IDH1, Isocitrate dehydrogenase [NAD] regulatory subunit 1, mitochondrial, Arabidopsis thaliana

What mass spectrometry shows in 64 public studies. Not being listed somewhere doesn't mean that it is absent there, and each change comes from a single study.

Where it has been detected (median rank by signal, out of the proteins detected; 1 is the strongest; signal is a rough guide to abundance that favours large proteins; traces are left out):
- cultured cells | rank 240 of 3500 (3 studies, 130 to 270)
- cell suspension culture | rank 400 of 4800 (1 study)
- root | rank 460 of 4800 (7 studies, 280 to 760)
- mature pollen | rank 550 of 3700 (1 study)
- leaf epidermis (Arabidopsis thaliana with Fusarium graminearum) | rank 580 of 3600 (1 study)
- leaf trichomes | rank 310 of 940 (1 study)
- leaf epidermis | rank 720 of 3700 (1 study)
- whole plant | rank 950 of 4600 (5 studies, 580 to 3200)
- leaf | rank 830 of 2700 (12 studies, middle half 710 to 940)
- seedling | rank 1100 of 3900 (18 studies, middle half 860 to 1300)
- shoot | rank 1200 of 4400 (5 studies, 900 to 1400)
- embryo | rank 840 of 1900 (1 study)
- seedling (Arabidopsis thaliana with Actinacidiphila cocklensis) | rank 970 of 2400 (1 study)
- rosette | rank 1100 of 3100 (4 studies, 680 to 1900)
- seedling (Arabidopsis thaliana with Actinacidiphila bryophytorum) | rank 1000 of 2400 (1 study)
- seed | rank 880 of 1400 (3 studies, 640 to 1500)
- dry seed | rank 1500 of 2800 (1 study)

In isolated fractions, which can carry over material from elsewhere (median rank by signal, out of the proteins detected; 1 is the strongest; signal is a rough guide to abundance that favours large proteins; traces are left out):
- cell suspension culture, soluble fraction | rank 200 of 6000 (1 study)
- pollen, mitochondria | rank 140 of 880 (1 study)
- cultured cells, clathrin-coated vesicles | rank 460 of 3400 (1 study)
- hypocotyl, cytosol | rank 550 of 2900 (1 study)

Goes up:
- rosette leaves of hydroponically grown Arabidopsis thaliana Col-0 plants | simultaneous copper and iron deficiency vs control | 1.6x (n=4)
- leaves of 28-day-old Arabidopsis thaliana plants | pNHP2 line vs wild type | 1.6x (n=3)
- seedlings of Arabidopsis thaliana Col-0 | 150 mM NaCl for 2 days vs untreated, in Col-0 | 2.2x (n=3)
- whole Arabidopsis thaliana plants | var1-1 mutant vs wild type, under cold stress at 12 °C | 1.7x (n=3)

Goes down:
- seeds of Arabidopsis thaliana Col-0 | 72 h vs 48 h after imbibition | 1.8x (n=3)
- whole seedlings of Arabidopsis thaliana Col-0 grown 3 days in the dark | 72 h white light vs 0 h (etiolated) | 1.8x (n=3)
- whole seedlings of Arabidopsis thaliana Col-0 grown 3 days in the dark | 96 h white light vs 0 h (etiolated) | 2x (n=3)

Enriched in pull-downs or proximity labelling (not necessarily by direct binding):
- anti-HA pull-downs from mitochondria purified from Arabidopsis thaliana | mtIF3-HA pull-down vs wild-type control pull-down | 4.2x (n=2)
- streptavidin pull-downs of mitochondria from Arabidopsis thaliana root cell cultures | MTF BirA mitochondrial pull-down vs wild-type control pull-down | 2.7x (n=3)
- mRACE affinity purifications from Arabidopsis thaliana root cultures | mRACE pull-down of MTF-labelled mitochondria vs wild-type negative control, root cultures | 2.5x (n=3)
- mRACE affinity purifications from seedlings of Arabidopsis thaliana | mRACE pull-down of MTF-labelled mitochondria vs wild-type negative control, seedlings | 2.4x (n=4)
- anti-GFP pull-downs from three-week-old Arabidopsis thaliana plants | SWP73B-YFP pull-down vs YFP-only control | 4x (n=6)